# livG (Branched chain amino acid transporter-ATP binding subunit) in Pseudomonas putida [Q88NR7]

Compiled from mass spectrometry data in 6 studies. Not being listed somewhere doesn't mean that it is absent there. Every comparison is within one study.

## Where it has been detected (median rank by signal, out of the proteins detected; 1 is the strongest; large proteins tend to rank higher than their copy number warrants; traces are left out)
* cultured cells	rank 930 of 2600 (5 studies, 690 to 1300)

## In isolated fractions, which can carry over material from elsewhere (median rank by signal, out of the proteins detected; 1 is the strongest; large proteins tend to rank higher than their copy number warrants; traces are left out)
* cultured cells, membranes	rank 560 of 2400 (1 study)

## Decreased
* 2-aminoethylphosphonate as sole phosphorus source vs low phosphate — membrane-enriched fraction of cultured Pseudomonas putida BIRD-1 ΔaepXVW mutant cells — 2.7× (n=3)